**Rnf150, RING finger protein 150 in Mus musculus [Q5DTZ6]**

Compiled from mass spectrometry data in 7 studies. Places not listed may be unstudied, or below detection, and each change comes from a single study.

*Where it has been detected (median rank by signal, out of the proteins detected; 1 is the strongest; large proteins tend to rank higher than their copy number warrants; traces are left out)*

• cerebral cortex  rank 3400 of 6500 (2 studies, 3000 to 3800)
• brain  rank 4900 of 8400 (2 studies, 3800 to 6000)
• striatum  rank 5600 of 8800 (1 study)
• thalamus  rank 5800 of 8800 (1 study)

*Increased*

• mouse embryonic fibroblasts and early iPSC colonies during reprogramming with Yamanaka factors | CYLD-deficient vs wild-type, day 3 of reprogramming | quantified only in KO day 3 (n=3)